Immunoglobulin heavy variable 7-3 (Ighv7-3) in Mus musculus

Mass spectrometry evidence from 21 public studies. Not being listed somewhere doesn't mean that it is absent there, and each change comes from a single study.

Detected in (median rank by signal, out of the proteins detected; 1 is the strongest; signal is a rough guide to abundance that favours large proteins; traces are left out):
  blood plasma | rank 220 of 1000 (4 studies, 180 to 390)
  bloodstream-form parasites (Trypanosoma brucei brucei with Mus musculus) | rank 1400 of 5300 (1 study)
  cerebrospinal fluid | rank 890 of 2000 (2 studies, 580 to 1200)
  colon | rank 2400 of 7500 (1 study)
  lung | rank 3600 of 7900 (3 studies, 1900 to 3700)
  intestine | rank 3600 of 7600 (3 studies, 2700 to 4600)
  cardiomyocytes | rank 3100 of 5500 (1 study)
  heart | rank 3400 of 6000 (3 studies, 3300 to 4500)
  kidney glomerulus | rank 5000 of 8800 (1 study)
  liver | rank 5400 of 8000 (4 studies, 4900 to 6100)

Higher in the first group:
  12 days after Trypanosoma brucei brucei infection vs before infection, in control Black mice — blood plasma of C57BL/6 (Black) mice — 2.2x (n=3)
  12 days after Trypanosoma brucei brucei infection vs before infection, in haptoglobin-knockout mice — blood plasma of haptoglobin-knockout mice — 1.9x (n=3)
  adenine-induced chronic kidney disease vs control diet, both vehicle-treated — tibial bone marrow of adult male C57BL/6JCrl mice — 1.8x (n=5)
  bleomycin vs saline, in Vcan heterozygous mice — lung tissue of mice — quantified only in Vcan+/- bleomycin (n=3)
  cerulein-induced acute pancreatitis vs sham — pancreas of mice — 1.8x (n=6)
  4 weeks vs 1 week of age — spleen of C57BL/6J mice — 3.2x (n=10)

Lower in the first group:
  hepatocyte Tsc1 knockout vs wild type — livers of adult female mice after 24 h fasting — 1.5x (n=4)